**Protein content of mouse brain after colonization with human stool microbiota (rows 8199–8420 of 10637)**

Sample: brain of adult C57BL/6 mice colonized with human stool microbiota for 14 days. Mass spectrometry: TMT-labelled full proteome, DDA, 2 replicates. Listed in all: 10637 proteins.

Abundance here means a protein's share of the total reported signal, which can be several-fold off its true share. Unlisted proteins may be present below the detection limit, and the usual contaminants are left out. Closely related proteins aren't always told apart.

- Nudt6 (Nucleoside diphosphate-linked moiety X motif 6) — 3.6 ppm
- Q99KU6 (Bombesin receptor-activated protein C6orf89 homolog) — 3.6 ppm
- Cers5 (Ceramide synthase 5) — 3.6 ppm
- Gltpd2 (Glycolipid transfer protein domain-containing protein 2) — 3.6 ppm
- Dennd1b (DENN domain-containing protein 1B) — 3.6 ppm
- Hirip3 (HIRA-interacting protein 3) — 3.6 ppm
- Borcs8 (BLOC-1-related complex subunit 8) — 3.6 ppm
- Lrrc4c (Leucine-rich repeat-containing protein 4C) — 3.6 ppm
- Ash1l (Histone-lysine N-methyltransferase ASH1L) — 3.6 ppm
- Dennd2b (DENN domain-containing protein 2B) — 3.6 ppm
- C1galt1c1 (C1GALT1-specific chaperone 1) — 3.6 ppm
- Tstd1 (Thiosulfate sulfurtransferase (rhodanese)-like domain-containing 1) — 3.6 ppm
- Ndor1 (NADPH-dependent diflavin oxidoreductase 1) — 3.6 ppm
- Nkiras2 (NF-kappa-B inhibitor-interacting Ras-like protein 2) — 3.6 ppm
- Itga2b (Integrin alpha-IIb) — 3.6 ppm
- Rab29 (Ras-related protein Rab-7L1) — 3.6 ppm
- Ccnl2 (Cyclin-L2) — 3.6 ppm
- Cbll1 (E3 ubiquitin-protein ligase Hakai) — 3.6 ppm
- Polr1d (DNA-directed RNA polymerases I and III subunit RPAC2) — 3.6 ppm
- Erf (ETS domain-containing transcription factor ERF) — 3.6 ppm
- Imp3 (U3 small nucleolar ribonucleoprotein protein IMP3) — 3.6 ppm
- Efcab14 (EF-hand calcium-binding domain-containing protein 14) — 3.6 ppm
- Mturn (Maturin) — 3.6 ppm
- Tti2 (TELO2-interacting protein 2) — 3.6 ppm
- Frs2 (Fibroblast growth factor receptor substrate 2) — 3.6 ppm
- Cndp1 (Beta-Ala-His dipeptidase) — 3.6 ppm
- Nfkbib (NF-kappa-B inhibitor beta) — 3.6 ppm
- Ppp1r14c (Protein phosphatase 1 regulatory subunit 14C) — 3.5 ppm
- Dact3 (Dapper homolog 3) — 3.5 ppm
- Rnf157 (E3 ubiquitin ligase Rnf157) — 3.5 ppm
- Arl13b (ADP-ribosylation factor-like protein 13B) — 3.5 ppm
- Rab37 (Ras-related protein Rab-37) — 3.5 ppm
- Lrfn4 (Leucine-rich repeat and fibronectin type-III domain-containing protein 4) — 3.5 ppm
- Aspn (Asporin) — 3.5 ppm
- Srek1ip1 (Protein SREK1IP1) — 3.5 ppm
- Rbfa (Putative ribosome-binding factor A, mitochondrial) — 3.5 ppm
- Grb10 (Growth factor receptor-bound protein 10) — 3.5 ppm
- Aqp9 (Aquaporin-9) — 3.5 ppm
- Tmem231 (Transmembrane protein 231) — 3.5 ppm
- Vkorc1l1 (Vitamin K epoxide reductase complex subunit 1-like protein 1) — 3.5 ppm
- Fam25a (Protein FAM25A) — 3.5 ppm
- Spata13 (Spermatogenesis-associated protein 13) — 3.5 ppm
- Taf8 (Transcription initiation factor TFIID subunit 8) — 3.5 ppm
- Folr1 (Folate receptor alpha) — 3.5 ppm
- Rbm34 (RNA-binding protein 34) — 3.5 ppm
- Casp1 (Caspase-1) — 3.5 ppm
- Rpp25l (Ribonuclease P protein subunit p25-like protein) — 3.5 ppm
- Paxip1 (PAX-interacting protein 1) — 3.5 ppm
- Col4a3 (Collagen alpha-3(IV) chain) — 3.5 ppm
- Rragb (Ras-related GTP-binding protein B) — 3.5 ppm
- Mrm2 (rRNA methyltransferase 2, mitochondrial) — 3.5 ppm
- Abhd5 (1-acylglycerol-3-phosphate O-acyltransferase ABHD5) — 3.5 ppm
- Zfpl1 (Zinc finger protein-like 1) — 3.5 ppm
- Mrm3 (rRNA methyltransferase 3, mitochondrial) — 3.5 ppm
- Pomt2 (Protein O-mannosyl-transferase 2) — 3.5 ppm
- Tmem242 (Transmembrane protein 242) — 3.5 ppm
- Ifrd2 (Interferon-related developmental regulator 2) — 3.4 ppm
- Nkain4 (Sodium/potassium-transporting ATPase subunit beta-1-interacting protein 4) — 3.4 ppm
- Arsk (Arylsulfatase K) — 3.4 ppm
- Ppp1r14b (Protein phosphatase 1 regulatory subunit 14B) — 3.4 ppm
- Rpgrip1l (Protein fantom) — 3.4 ppm
- Klc3 (Kinesin light chain 3) — 3.4 ppm
- Fgf2 (Fibroblast growth factor 2) — 3.4 ppm
- Traf7 (E3 ubiquitin-protein ligase TRAF7) — 3.4 ppm
- Oas1a (2'-5'-oligoadenylate synthase 1A) — 3.4 ppm
- Rtn2 (Reticulon-2) — 3.4 ppm
- Dhx40 (Probable ATP-dependent RNA helicase DHX40) — 3.4 ppm
- Sde2 (Splicing regulator SDE2) — 3.4 ppm
- Avp (Vasopressin-neurophysin 2-copeptin) — 3.4 ppm
- Rnf149 (E3 ubiquitin-protein ligase RNF149) — 3.4 ppm
- Coq10b (Coenzyme Q-binding protein COQ10 homolog B, mitochondrial) — 3.4 ppm
- Kcnip1 (A-type potassium channel modulatory protein KCNIP1) — 3.4 ppm
- Cep41 (Centrosomal protein of 41 kDa) — 3.4 ppm
- Baz2b (Bromodomain adjacent to zinc finger domain protein 2B) — 3.4 ppm
- Macir (Macrophage immunometabolism regulator) — 3.4 ppm
- Polr1b (DNA-directed RNA polymerase I subunit RPA2) — 3.4 ppm
- Rcor3 (REST corepressor 3) — 3.4 ppm
- Ift25 (Intraflagellar transport protein 25 homolog) — 3.4 ppm
- Atp6v0d2 (V-type proton ATPase subunit d 2) — 3.4 ppm
- Ercc6 (DNA excision repair protein ERCC-6) — 3.4 ppm
- Fbp2 (Fructose-1,6-bisphosphatase isozyme 2) — 3.4 ppm
- Tram2 (Translocating chain-associated membrane protein 2) — 3.4 ppm
- Arsg (Arylsulfatase G) — 3.4 ppm
- Cep43 (Centrosomal protein 43) — 3.4 ppm
- Trim21 (E3 ubiquitin-protein ligase TRIM21) — 3.4 ppm
- Tab2 (TGF-beta-activated kinase 1 and MAP3K7-binding protein 2) — 3.4 ppm
- Fem1c (Protein fem-1 homolog C) — 3.4 ppm
- Aplf (Aprataxin and PNK-like factor) — 3.4 ppm
- Slc14a2 (Urea transporter 2) — 3.4 ppm
- Pde3a (cGMP-inhibited 3',5'-cyclic phosphodiesterase 3A) — 3.4 ppm
- Mid1 (E3 ubiquitin-protein ligase Midline-1) — 3.4 ppm
- Arrdc1 (Arrestin domain-containing protein 1) — 3.4 ppm
- Gna14 (Guanine nucleotide-binding protein subunit alpha-14) — 3.4 ppm
- Trmt11 (tRNA (guanine(10)-N(2))-methyltransferase TRMT11) — 3.4 ppm
- Spns1 (Protein spinster homolog 1) — 3.4 ppm
- Klhl26 (Kelch-like protein 26) — 3.4 ppm
- Cir1 (Corepressor interacting with RBPJ 1) — 3.4 ppm
- Polr2f (DNA-directed RNA polymerases I, II, and III subunit RPABC2) — 3.4 ppm
- Mmrn1 (Multimerin-1) — 3.4 ppm
- Nt5m (5'(3')-deoxyribonucleotidase, mitochondrial) — 3.4 ppm
- Cdk5rap1 (Mitochondrial tRNA methylthiotransferase CDK5RAP1) — 3.4 ppm
- Spout1 (28S rRNA (uridine-N(3))-methyltransferase) — 3.3 ppm
- Adat1 (tRNA-specific adenosine deaminase 1) — 3.3 ppm
- Tlcd1 (TLC domain-containing protein 1) — 3.3 ppm
- Mab21l1 (Putative nucleotidyltransferase MAB21L1) — 3.3 ppm
- Gk5 (Glycerol kinase 5) — 3.3 ppm
- Sphk1 (Sphingosine kinase 1) — 3.3 ppm
- Rin2 (Ras and Rab interactor 2) — 3.3 ppm
- FRRS1 (Ferric-chelate reductase 1) — 3.3 ppm
- Cgrrf1 (Cell growth regulator with RING finger domain protein 1) — 3.3 ppm
- B4galt1 (Beta-1,4-galactosyltransferase 1) — 3.3 ppm
- Dcbld2 (Discoidin, CUB and LCCL domain-containing protein 2) — 3.3 ppm
- Megf9 (Multiple epidermal growth factor-like domains protein 9) — 3.3 ppm
- Slc10a5 (Sodium/bile acid cotransporter 5) — 3.3 ppm
- Cbfb (Core-binding factor subunit beta) — 3.3 ppm
- Stard3 (StAR-related lipid transfer protein 3) — 3.3 ppm
- Kcnj11 (ATP-sensitive inward rectifier potassium channel 11) — 3.3 ppm
- Peds1 (Plasmanylethanolamine desaturase 1) — 3.3 ppm
- Anks3 (Ankyrin repeat and SAM domain-containing protein 3) — 3.3 ppm
- Ninj1 (Ninjurin-1) — 3.3 ppm
- Cnot7 (CCR4-NOT transcription complex subunit 7) — 3.3 ppm
- Kcnj13 (Inward rectifier potassium channel 13) — 3.3 ppm
- Cbln4 (Cerebellin-4) — 3.3 ppm
- Tmem161b (Transmembrane protein 161B) — 3.3 ppm
- Map3k3 (Mitogen-activated protein kinase kinase kinase 3) — 3.3 ppm
- Rbmx2 (RNA-binding motif protein, X-linked 2) — 3.3 ppm
- Q922C1 (Uncharacterized protein C19orf44 homolog) — 3.3 ppm
- Slit1 (Slit homolog 1 protein) — 3.3 ppm
- Fv1 (Friend virus susceptibility protein 1) — 3.3 ppm
- Itgb4 (Integrin beta-4) — 3.3 ppm
- Bend6 (BEN domain-containing protein 6) — 3.3 ppm
- Ncapd2 (Condensin complex subunit 1) — 3.3 ppm
- Med25 (Mediator of RNA polymerase II transcription subunit 25) — 3.3 ppm
- Pole3 (DNA polymerase epsilon subunit 3) — 3.3 ppm
- Rab36 (Ras-related protein Rab-36) — 3.3 ppm
- Ighv1-76 (Immunoglobulin heavy variable 1-76) — 3.3 ppm
- Pyhin1 (Pyrin and HIN domain-containing protein 1) — 3.3 ppm
- Rgma (Repulsive guidance molecule A) — 3.3 ppm
- Sgsm2 (Small G protein signaling modulator 2) — 3.3 ppm
- Spred2 (Sprouty-related, EVH1 domain-containing protein 2) — 3.3 ppm
- Pcolce (Procollagen C-endopeptidase enhancer 1) — 3.3 ppm
- Cspp1 (Centrosome and spindle pole associated protein 1) — 3.3 ppm
- Ankrd26 (Ankyrin repeat domain-containing protein 26) — 3.3 ppm
- Mphosph6 (M-phase phosphoprotein 6) — 3.3 ppm
- Exosc9 (Exosome complex component RRP45) — 3.3 ppm
- Fam133b (Protein FAM133B) — 3.3 ppm
- Ypel5 (Protein yippee-like 5) — 3.3 ppm
- Pip5k1b (Phosphatidylinositol 4-phosphate 5-kinase type-1 beta) — 3.3 ppm
- Emc9 (ER membrane protein complex subunit 9) — 3.2 ppm
- Lurap1 (Leucine rich adaptor protein 1) — 3.2 ppm
- Ino80b (INO80 complex subunit B) — 3.2 ppm
- Nkap (NF-kappa-B-activating protein) — 3.2 ppm
- Tmem108 (Transmembrane protein 108) — 3.2 ppm
- Ipmk (Inositol polyphosphate multikinase) — 3.2 ppm
- Pgap4 (GPI-N-acetylgalactosamine transferase PGAP4) — 3.2 ppm
- Paqr4 (Progestin and adipoQ receptor family member 4) — 3.2 ppm
- Zfp36l1 (mRNA decay activator protein ZFP36L1) — 3.2 ppm
- Inhbc (Inhibin beta C chain) — 3.2 ppm
- Cyp2c55 (Cytochrome P450 2C55) — 3.2 ppm
- Rad17 (Cell cycle checkpoint protein RAD17) — 3.2 ppm
- Pcdhga3 (Protocadherin gamma A3) — 3.2 ppm
- Triap1 (TP53-regulated inhibitor of apoptosis 1) — 3.2 ppm
- Samd12 (Sterile alpha motif domain-containing protein 12) — 3.2 ppm
- Rnpepl1 (Aminopeptidase RNPEPL1) — 3.2 ppm
- Lrp6 (Low-density lipoprotein receptor-related protein 6) — 3.2 ppm
- Dhrsx (Polyprenol dehydrogenase) — 3.2 ppm
- Trim16 (Tripartite motif-containing protein 16) — 3.2 ppm
- Proser2 (Proline and serine-rich protein 2) — 3.2 ppm
- Cxxc5 (CXXC-type zinc finger protein 5) — 3.2 ppm
- Adipoq (Adiponectin) — 3.2 ppm
- Btbd9 (BTB/POZ domain-containing protein 9) — 3.2 ppm
- Trim34b (E3 ubiquitin-protein ligase TRIM34B) — 3.2 ppm
- Prr5 (Proline-rich protein 5) — 3.2 ppm
- Pign (GPI ethanolamine phosphate transferase 1) — 3.2 ppm
- Tmem53 (Transmembrane protein 53) — 3.2 ppm
- Rrp8 (Ribosomal RNA-processing protein 8) — 3.2 ppm
- Wdr53 (WD repeat-containing protein 53) — 3.2 ppm
- Lmbrd1 (Lysosomal cobalamin transport escort protein LMBD1) — 3.2 ppm
- Polr1e (DNA-directed RNA polymerase I subunit RPA49) — 3.2 ppm
- Slc7a6os (Probable RNA polymerase II nuclear localization protein SLC7A6OS) — 3.2 ppm
- Rnaseh2c (Ribonuclease H2 subunit C) — 3.2 ppm
- Ube2ql1 (Ubiquitin-conjugating enzyme E2Q-like protein 1) — 3.2 ppm
- Tdp1 (Tyrosyl-DNA phosphodiesterase 1) — 3.2 ppm
- Slc16a2 (Monocarboxylate transporter 8) — 3.2 ppm
- Rhpn1 (Rhophilin-1) — 3.2 ppm
- Fbxl2 (F-box/LRR-repeat protein 2) — 3.2 ppm
- Moxd1 (DBH-like monooxygenase protein 1) — 3.2 ppm
- Selenof (Selenoprotein F) — 3.2 ppm
- Tbpl1 (TATA box-binding protein-like 1) — 3.2 ppm
- Slc38a2 (Sodium-coupled neutral amino acid symporter 2) — 3.2 ppm
- Adgre5 (Adhesion G protein-coupled receptor E5) — 3.2 ppm
- Ccdc120 (Coiled-coil domain-containing protein 120) — 3.2 ppm
- Uhmk1 (Serine/threonine-protein kinase Kist) — 3.2 ppm
- Otof (Otoferlin) — 3.2 ppm
- Tgfbr1 (TGF-beta receptor type-1) — 3.2 ppm
- Gon4l (GON-4-like protein) — 3.2 ppm
- Dipk2a (Divergent protein kinase domain 2A) — 3.2 ppm
- Acvr1b (Activin receptor type-1B) — 3.2 ppm
- St18 (Suppression of tumorigenicity 18 protein) — 3.2 ppm
- Nlk (Serine/threonine-protein kinase NLK) — 3.2 ppm
- Megf8 (Multiple epidermal growth factor-like domains protein 8) — 3.1 ppm
- Pi4k2b (Phosphatidylinositol 4-kinase type 2-beta) — 3.1 ppm
- Slit3 (Slit homolog 3 protein) — 3.1 ppm
- Chlsn (Cholesin) — 3.1 ppm
- Bex2 (Protein BEX2) — 3.1 ppm
- Yju2 (Splicing factor YJU2) — 3.1 ppm
- Angpt1 (Angiopoietin-1) — 3.1 ppm
- Igha (Immunoglobulin heavy constant alpha) — 3.1 ppm
- Itga8 (Integrin alpha-8) — 3.1 ppm
- Gtpbp3 (5-taurinomethyluridine-[tRNA] synthase subunit GTPB3, mitochondrial) — 3.1 ppm
- Pias2 (E3 SUMO-protein ligase PIAS2) — 3.1 ppm
- Coq2 (4-hydroxybenzoate polyprenyltransferase, mitochondrial) — 3.1 ppm
- Rhod (Rho-related GTP-binding protein RhoD) — 3.1 ppm
- Nsmce3 (Non-structural maintenance of chromosomes element 3 homolog) — 3.1 ppm
- Spice1 (Spindle and centriole-associated protein 1) — 3.1 ppm
- Snx21 (Sorting nexin-21) — 3.1 ppm
- Elovl1 (Very long chain fatty acid elongase 1) — 3.1 ppm
- Kdm3a (Lysine-specific demethylase 3A) — 3.1 ppm
- Btnl9 (Butyrophilin-like protein 9) — 3.1 ppm
- Dnajc22 (DnaJ homolog subfamily C member 22) — 3.1 ppm
- Rnf34 (E3 ubiquitin-protein ligase RNF34) — 3.1 ppm
- Nup42 (Nucleoporin NUP42) — 3.1 ppm